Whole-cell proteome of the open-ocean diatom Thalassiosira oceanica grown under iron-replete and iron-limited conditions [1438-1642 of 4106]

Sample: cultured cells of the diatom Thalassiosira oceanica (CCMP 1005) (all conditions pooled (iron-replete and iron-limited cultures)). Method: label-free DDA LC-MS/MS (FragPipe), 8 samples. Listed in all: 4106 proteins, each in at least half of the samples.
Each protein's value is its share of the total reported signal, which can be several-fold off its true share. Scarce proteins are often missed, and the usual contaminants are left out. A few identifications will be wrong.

1438. Uncharacterized protein (THAOC_14609)  48 ppm
1439. ANK_REP_REGION domain-containing protein (THAOC_07743)  48 ppm
1440. ATP-grasp domain-containing protein (THAOC_13304)  48 ppm
1441. TMF_TATA_bd domain-containing protein (THAOC_10720)  47 ppm
1442. CIA30 domain-containing protein (THAOC_35510)  47 ppm
1443. GOLD domain-containing protein (THAOC_08074)  47 ppm
1444. transketolase (THAOC_13086)  47 ppm
1445. FAD/NAD(P)-binding domain-containing protein (THAOC_02409)  47 ppm
1446. Pentapeptide repeat protein (THAOC_01435)  47 ppm
1447. acetyl-CoA C-acyltransferase (THAOC_16519)  47 ppm
1448. Bacterial alpha-L-rhamnosidase N-terminal domain-containing protein (THAOC_08169)  47 ppm
1449. Plastid lipid-associated protein/fibrillin conserved domain-containing protein (THAOC_21919)  47 ppm
1450. Fe-S cluster assembly protein SufD (THAOC_13270)  47 ppm
1451. Peptidase M48 domain-containing protein (THAOC_09239)  47 ppm
1452. Cation_ATPase_N domain-containing protein (THAOC_33591)  47 ppm
1453. DNA-directed RNA polymerase RpoA/D/Rpb3-type domain-containing protein (THAOC_15929)  47 ppm
1454. Uncharacterized protein (THAOC_19089)  47 ppm
1455. NADP-dependent oxidoreductase domain-containing protein (THAOC_06727)  46 ppm
1456. Uncharacterized protein (THAOC_33694)  46 ppm
1457. DUF1279 domain-containing protein (THAOC_09778)  46 ppm
1458. MI domain-containing protein (THAOC_21763)  46 ppm
1459. Fe2OG dioxygenase domain-containing protein (THAOC_35883)  46 ppm
1460. Aminoacyl-transfer RNA synthetases class-II family profile domain-containing protein (THAOC_13024)  46 ppm
1461. DUF6824 domain-containing protein (THAOC_11959)  46 ppm
1462. Uncharacterized protein (THAOC_10303)  46 ppm
1463. Guanylate cyclase domain-containing protein (THAOC_04813)  46 ppm
1464. PPM-type phosphatase domain-containing protein (THAOC_20061)  46 ppm
1465. Uncharacterized protein (THAOC_07652)  46 ppm
1466. USP domain-containing protein (THAOC_16478)  46 ppm
1467. Pyruvate dehydrogenase E1 component subunit beta (THAOC_24865)  46 ppm
1468. cGMP-dependent protein kinase (THAOC_24910)  46 ppm
1469. glycine--tRNA ligase (THAOC_15540)  46 ppm
1470. THO complex subunit 7 homolog (THAOC_25018)  46 ppm
1471. VWFA domain-containing protein (THAOC_30798)  46 ppm
1472. ATP-dependent Clp protease proteolytic subunit (THAOC_07491)  46 ppm
1473. Beta-lactamase-related domain-containing protein (THAOC_06222)  46 ppm
1474. isoleucine--tRNA ligase (THAOC_05131)  45 ppm
1475. ADP/ATP translocase (THAOC_22600)  45 ppm
1476. RRM domain-containing protein (THAOC_11833)  45 ppm
1477. Aspartate/glutamate/uridylate kinase domain-containing protein (THAOC_21346)  45 ppm
1478. NAD(P)-binding domain-containing protein (THAOC_10249)  45 ppm
1479. Uncharacterized protein (THAOC_19072)  45 ppm
1480. Farnesyl diphosphate synthase (THAOC_03289)  45 ppm
1481. Band 7 domain-containing protein (THAOC_02407)  45 ppm
1482. Uncharacterized protein (THAOC_32846)  45 ppm
1483. Fe2OG dioxygenase domain-containing protein (THAOC_19384)  45 ppm
1484. NADP-dependent oxidoreductase domain-containing protein (THAOC_16766)  45 ppm
1485. MFS domain-containing protein (THAOC_34650)  45 ppm
1486. EF-hand domain-containing protein (THAOC_26000)  45 ppm
1487. CNNM transmembrane domain-containing protein (THAOC_27041)  45 ppm
1488. Molybdate-anion transporter (THAOC_20800)  45 ppm
1489. Histidine kinase/HSP90-like ATPase domain-containing protein (THAOC_26491)  45 ppm
1490. Uncharacterized protein (THAOC_05535)  45 ppm
1491. Peptidase M16 C-terminal domain-containing protein (THAOC_05536)  45 ppm
1492. RPOLD domain-containing protein (THAOC_13380)  45 ppm
1493. mannose-6-phosphate isomerase (THAOC_05671)  45 ppm
1494. phospholipase D (THAOC_36013)  44 ppm
1495. EGF-like domain-containing protein (THAOC_00436)  44 ppm
1496. HOOK N-terminal domain-containing protein (THAOC_03328)  44 ppm
1497. asparagine--tRNA ligase (THAOC_37448)  44 ppm
1498. Phosphatidylinositol-specific phospholipase C X domain-containing protein (THAOC_00292)  44 ppm
1499. Uncharacterized protein (THAOC_10344)  44 ppm
1500. PAP_fibrillin domain-containing protein (THAOC_34231)  44 ppm
1501. Hyaluronan/mRNA-binding protein domain-containing protein (THAOC_03384)  44 ppm
1502. Stress-associated endoplasmic reticulum protein (THAOC_37202)  44 ppm
1503. TPR_MLP1_2 domain-containing protein (THAOC_32623)  44 ppm
1504. RRM domain-containing protein (THAOC_29721)  44 ppm
1505. Phosphoenolpyruvate carboxylase (THAOC_00276)  44 ppm
1506. Ribonucloprotein (THAOC_13483)  44 ppm
1507. HMG box domain-containing protein (THAOC_31857)  44 ppm
1508. very-long-chain (3R)-3-hydroxyacyl-CoA dehydratase (THAOC_16214)  44 ppm
1509. Protein kinase domain-containing protein (THAOC_09945)  44 ppm
1510. HMG box domain-containing protein (THAOC_07790)  44 ppm
1511. formate--tetrahydrofolate ligase (THAOC_20657)  44 ppm
1512. UVR domain-containing protein (THAOC_09115)  44 ppm
1513. Uncharacterized protein (THAOC_14264)  44 ppm
1514. SUN domain-containing protein (THAOC_02736)  44 ppm
1515. 50S ribosomal protein L28 (THAOC_13179)  44 ppm
1516. Peptidase C14 caspase domain-containing protein (THAOC_16429)  44 ppm
1517. Sulfotransferase domain-containing protein (THAOC_37059)  44 ppm
1518. Uncharacterized protein (THAOC_02585)  43 ppm
1519. NAD(P)-binding domain-containing protein (THAOC_14965)  43 ppm
1520. Transmembrane protein (THAOC_29332)  43 ppm
1521. Methyltransferase type 11 domain-containing protein (THAOC_14472)  43 ppm
1522. Ribosomal protein L9 domain-containing protein (THAOC_14729)  43 ppm
1523. Uncharacterized protein (THAOC_34219)  43 ppm
1524. Uncharacterized protein (THAOC_02697)  43 ppm
1525. Mitochondrial carnitine/acylcarnitine carrier protein (THAOC_05156)  43 ppm
1526. Uncharacterized protein (THAOC_31092)  43 ppm
1527. Uncharacterized protein (THAOC_06810)  43 ppm
1528. O-fucosyltransferase family protein (THAOC_27317)  43 ppm
1529. Structural maintenance of chromosomes protein (THAOC_15956)  43 ppm
1530. Uncharacterized protein (THAOC_23500)  43 ppm
1531. Uncharacterized protein (THAOC_02502)  43 ppm
1532. Thioredoxin domain-containing protein (THAOC_08162)  43 ppm
1533. Blue (type 1) copper domain-containing protein (THAOC_29732)  43 ppm
1534. Lipoyl-binding domain-containing protein (THAOC_35544)  43 ppm
1535. LSM domain-containing protein (THAOC_03454)  43 ppm
1536. Bicarbonate transporter-like transmembrane domain-containing protein (THAOC_33655)  43 ppm
1537. Uncharacterized protein (THAOC_16220)  43 ppm
1538. Fungal lipase-like domain-containing protein (THAOC_09710)  42 ppm
1539. protein-tyrosine-phosphatase (THAOC_21893)  42 ppm
1540. Nop domain-containing protein (THAOC_33466)  42 ppm
1541. Uncharacterized protein (THAOC_37030)  42 ppm
1542. t-SNARE coiled-coil homology domain-containing protein (THAOC_01955)  42 ppm
1543. Coronin (THAOC_35123)  42 ppm
1544. valine--tRNA ligase (THAOC_16119)  42 ppm
1545. Proteasome subunit beta (THAOC_03103)  42 ppm
1546. Uncharacterized protein (THAOC_13482)  42 ppm
1547. FACT complex subunit (THAOC_20073)  42 ppm
1548. Trigger_N domain-containing protein (THAOC_04086)  42 ppm
1549. Peptidase S1 domain-containing protein (THAOC_02278)  42 ppm
1550. t-SNARE coiled-coil homology domain-containing protein (THAOC_13789)  41 ppm
1551. Uncharacterized protein (THAOC_03014)  41 ppm
1552. NAD-dependent epimerase/dehydratase domain-containing protein (THAOC_16455)  41 ppm
1553. Protein kinase domain-containing protein (THAOC_03705)  41 ppm
1554. EGF-like domain-containing protein (THAOC_29043)  41 ppm
1555. Glutamine--tRNA ligase (THAOC_25322)  41 ppm
1556. Uncharacterized protein (THAOC_25609)  41 ppm
1557. ABC transmembrane type-1 domain-containing protein (THAOC_34944)  41 ppm
1558. Transketolase-like pyrimidine-binding domain-containing protein (THAOC_28027)  41 ppm
1559. ADP/ATP translocase (THAOC_00997)  41 ppm
1560. SGNH hydrolase-type esterase domain-containing protein (THAOC_32145)  41 ppm
1561. Uncharacterized protein (THAOC_02455)  41 ppm
1562. Uncharacterized protein (THAOC_21355)  41 ppm
1563. PPIase cyclophilin-type domain-containing protein (THAOC_35172)  41 ppm
1564. Uncharacterized protein (THAOC_07470)  41 ppm
1565. NAD-dependent epimerase/dehydratase domain-containing protein (THAOC_04023)  41 ppm
1566. GRIP domain-containing protein (THAOC_34430)  41 ppm
1567. Aminoacyl-transfer RNA synthetases class-II family profile domain-containing protein (THAOC_35377)  41 ppm
1568. Peptidyl-prolyl cis-trans isomerase (THAOC_18140)  41 ppm
1569. Oxidored_molyb domain-containing protein (THAOC_15461)  41 ppm
1570. MI domain-containing protein (THAOC_20224)  41 ppm
1571. ADP,ATP carrier protein (THAOC_33559)  41 ppm
1572. Uncharacterized protein (THAOC_20160)  41 ppm
1573. Aldehyde dehydrogenase domain-containing protein (THAOC_36541)  41 ppm
1574. Acyl-CoA_dh_1 domain-containing protein (THAOC_31787)  40 ppm
1575. EF-hand domain-containing protein (THAOC_07865)  40 ppm
1576. NADP-dependent oxidoreductase domain-containing protein (THAOC_03019)  40 ppm
1577. Plastid lipid-associated protein/fibrillin conserved domain-containing protein (THAOC_32343)  40 ppm
1578. PKS_ER domain-containing protein (THAOC_05192)  40 ppm
1579. Uncharacterized protein (THAOC_21832)  40 ppm
1580. DUF4168 domain-containing protein (THAOC_02571)  40 ppm
1581. Uncharacterized protein (THAOC_16177)  40 ppm
1582. Calmodulin (THAOC_04051)  40 ppm
1583. Uncharacterized protein (THAOC_05290)  40 ppm
1584. Uncharacterized protein (THAOC_06327)  40 ppm
1585. PDZ domain-containing protein (THAOC_11814)  40 ppm
1586. DUF6824 domain-containing protein (THAOC_15941)  40 ppm
1587. Uncharacterized protein (THAOC_07681)  40 ppm
1588. Uncharacterized protein (THAOC_25528)  40 ppm
1589. Uncharacterized protein (THAOC_35005)  40 ppm
1590. LRRNT_2 domain-containing protein (THAOC_34085)  40 ppm
1591. Bicarbonate transporter-like transmembrane domain-containing protein (THAOC_13091)  39 ppm
1592. Trigger factor ribosome-binding bacterial domain-containing protein (THAOC_35700)  39 ppm
1593. Nucleotid_trans domain-containing protein (THAOC_21075)  39 ppm
1594. methionine--tRNA ligase (THAOC_33540)  39 ppm
1595. Uncharacterized protein (THAOC_01616)  39 ppm
1596. Cytochrome b5 heme-binding domain-containing protein (THAOC_17041)  39 ppm
1597. Uncharacterized protein (THAOC_10006)  39 ppm
1598. Uncharacterized protein (THAOC_07522)  39 ppm
1599. O-acetylhomoserine aminocarboxypropyltransferase (THAOC_04077)  39 ppm
1600. PUA domain-containing protein (THAOC_32164)  39 ppm
1601. Peptidase M3A/M3B catalytic domain-containing protein (THAOC_04205)  39 ppm
1602. DUF5353 domain-containing protein (THAOC_08268)  39 ppm
1603. Cystathionine gamma-lyase (THAOC_36755)  39 ppm
1604. Protein kinase domain-containing protein (THAOC_07284)  39 ppm
1605. Uncharacterized protein (THAOC_01344)  39 ppm
1606. GTP-binding protein (THAOC_37003)  39 ppm
1607. Plastid lipid-associated protein/fibrillin conserved domain-containing protein (THAOC_37120)  38 ppm
1608. Uncharacterized protein (THAOC_05068)  38 ppm
1609. NADH dehydrogenase [ubiquinone] 1 alpha subcomplex subunit 13 (THAOC_04853)  38 ppm
1610. Pr_beta_C domain-containing protein (THAOC_19555)  38 ppm
1611. ApbA_C domain-containing protein (THAOC_02750)  38 ppm
1612. Semialdehyde dehydrogenase NAD-binding domain-containing protein (THAOC_01956)  38 ppm
1613. ACB domain-containing protein (THAOC_20157)  38 ppm
1614. CCT-beta (THAOC_02677)  38 ppm
1615. RING-type E3 ubiquitin transferase (THAOC_34699)  38 ppm
1616. Uncharacterized protein (THAOC_30848)  38 ppm
1617. Senescence domain-containing protein (THAOC_08853)  38 ppm
1618. T-complex protein 1 subunit alpha (THAOC_07020)  38 ppm
1619. Pyrroline-5-carboxylate reductase (THAOC_32036)  38 ppm
1620. PsbP C-terminal domain-containing protein (THAOC_15373)  38 ppm
1621. Methyltransf_11 domain-containing protein (THAOC_18679)  38 ppm
1622. FAD-binding PCMH-type domain-containing protein (THAOC_10550)  38 ppm
1623. Uncharacterized protein (THAOC_14138)  38 ppm
1624. Uncharacterized protein (THAOC_11354)  37 ppm
1625. Uncharacterized protein (THAOC_07924)  37 ppm
1626. Uncharacterized protein (THAOC_17662)  37 ppm
1627. FAD dependent oxidoreductase domain-containing protein (THAOC_37089)  37 ppm
1628. Cytochrome c domain-containing protein (THAOC_21319)  37 ppm
1629. Aminotransferase class V domain-containing protein (THAOC_05227)  37 ppm
1630. ER membrane protein complex subunit 10 (THAOC_29330)  37 ppm
1631. Small nuclear ribonucleoprotein E (THAOC_22489)  37 ppm
1632. cGMP-dependent protein kinase (THAOC_28893)  37 ppm
1633. RRM domain-containing protein (THAOC_08111)  37 ppm
1634. cGMP-dependent protein kinase (THAOC_10351)  37 ppm
1635. Peptidase_M10 domain-containing protein (THAOC_22091)  37 ppm
1636. Menin (THAOC_10682)  37 ppm
1637. DNA-directed RNA polymerase subunit alpha (rpoA)  37 ppm
1638. Uncharacterized protein (THAOC_31504)  37 ppm
1639. Sodium/calcium exchanger membrane region domain-containing protein (THAOC_15834)  37 ppm
1640. Uncharacterized protein (THAOC_10327)  37 ppm
1641. RCK N-terminal domain-containing protein (THAOC_08666)  37 ppm
1642. Cation/H+ exchanger domain-containing protein (THAOC_14640)  37 ppm